# ZEAMMB73_Zm00001d007753 – Eukaryotic aspartyl protease family protein, Zea mays [A0A1D6F8J3]

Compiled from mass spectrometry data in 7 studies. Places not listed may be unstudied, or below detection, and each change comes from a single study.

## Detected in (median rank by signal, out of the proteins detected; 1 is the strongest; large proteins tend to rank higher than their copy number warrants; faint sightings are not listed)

leaf — no. 170 of 1700 (1 study)
leaf (Zea mays with Bipolaris maydis) — no. 190 of 680 (1 study)
root — no. 290 of 1600 (2 studies, 40 to 550)
root (Zea mays with Herbaspirillum seropedicae) — no. 450 of 1000 (1 study)

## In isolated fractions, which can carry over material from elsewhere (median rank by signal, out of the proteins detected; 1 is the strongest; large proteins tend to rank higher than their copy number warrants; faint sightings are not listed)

root apoplast, apoplastic fluid — no. 82 of 1200 (1 study)
leaf, depleted of abundant proteins — no. 450 of 2100 (1 study)

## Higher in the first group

Herbaspirillum seropedicae HRC54 inoculation vs uninoculated [roots of maize seedlings (var. Dekalb 7815) grown in CaCl2 solution]: 2.9x (n=3)